## Ndufc1 (NADH dehydrogenase (ubiquinone) 1, subcomplex unknown, 1), Rattus norvegicus [ENSRNOP00000054992]

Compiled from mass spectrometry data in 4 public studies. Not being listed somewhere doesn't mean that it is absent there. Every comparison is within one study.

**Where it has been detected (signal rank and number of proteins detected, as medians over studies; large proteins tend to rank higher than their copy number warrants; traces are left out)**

* heart	no. 1200 of 3400 (2 studies, 1000 to 1400)
* right ventricle	no. 1900 of 5300 (1 study)
* left ventricle	no. 2900 of 5400 (1 study)
* right atrium	no. 3900 of 5700 (1 study)

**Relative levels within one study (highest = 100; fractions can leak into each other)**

* right ventricle 100, left ventricle 37, right atrium 17, left atrium 12

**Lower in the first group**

* Tbx18 transduction vs GFP transduction — neonatal rat ventricular myocytes in culture — 1.8-fold (n=5)

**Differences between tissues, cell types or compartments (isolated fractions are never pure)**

* right atrium vs right ventricle — heart tissue of rats — 5.7-fold lower (n=3)